Muscle-tendon junction versus central muscle of the mouse soleus

Hand-dissected pieces of the mouse soleus from the muscle-tendon junction were compared with pieces from the central muscle belly of the same muscles. The junction is where muscle fibres anchor to the collagen matrix of the tendon.

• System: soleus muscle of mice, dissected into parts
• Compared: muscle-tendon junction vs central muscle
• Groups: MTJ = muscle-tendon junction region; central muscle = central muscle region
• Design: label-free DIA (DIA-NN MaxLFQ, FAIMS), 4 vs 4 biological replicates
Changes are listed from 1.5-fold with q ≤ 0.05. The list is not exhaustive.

Of 3094 proteins compared, 9 were higher and none lower in “MTJ” than in “central muscle”.

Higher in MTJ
{"gene": "Cilp2", "fold": "7×", "same_direction_in": "4/4"}
{"gene": "Prelp", "fold": "6×", "same_direction_in": "4/4"}
{"gene": "Col12a1", "fold": "4.8×", "same_direction_in": "4/4"}
{"gene": "Postn", "fold": "3.3×", "same_direction_in": "4/4"}
{"gene": "Col1a1", "fold": "3×", "same_direction_in": "4/4"}

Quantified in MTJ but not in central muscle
{"gene_name": "Rbbp7", "replicates_detected": "4/4"}
{"gene_name": "Mmp2", "replicates_detected": "4/4"}
{"gene_name": "Man1a1", "replicates_detected": "4/4"}
{"gene_name": "Plod1", "replicates_detected": "4/4"}

Most proteins higher at the junction are matrix components and collagen-processing enzymes: cartilage intermediate layer protein 2, prolargin, collagens XII and I, periostin, lysyl hydroxylase Plod1 and the collagenase Mmp2. This pattern of change is stronger still in the tendon end, so the junction behaves as an intermediate between muscle and tendon.